## VIT_14s0060g01290 – Calreticulin in Vitis vinifera

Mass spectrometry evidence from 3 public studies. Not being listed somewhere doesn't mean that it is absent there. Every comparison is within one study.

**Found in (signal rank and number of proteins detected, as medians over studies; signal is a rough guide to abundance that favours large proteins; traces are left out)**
  berry mesocarp; #280 of 1400 (1 study)
  leaf; #490 of 2900 (1 study)
  leaf (Vitis vinifera with Grapevine red blotch virus); #500 of 3000 (1 study)
  young leaf; #600 of 2400 (1 study)
  berry skin (Vitis vinifera with Vitis labrusca); #360 of 820 (1 study)
  berry skin; #400 of 1000 (1 study)
  berry skin (Vitis vinifera with Vitis berlandieri with Vitis riparia); #440 of 1000 (1 study)
  young leaf (Vitis vinifera with Grapevine red blotch virus); #690 of 2400 (1 study)
  leaf petiole; #1200 of 3900 (1 study)
  leaf petiole (Vitis vinifera with Grapevine red blotch virus); #1800 of 4000 (1 study)

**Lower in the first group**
  post-veraison vs pre-veraison — berry mesocarp of Niagara Rosada grapevine — 1.8-fold (n=3)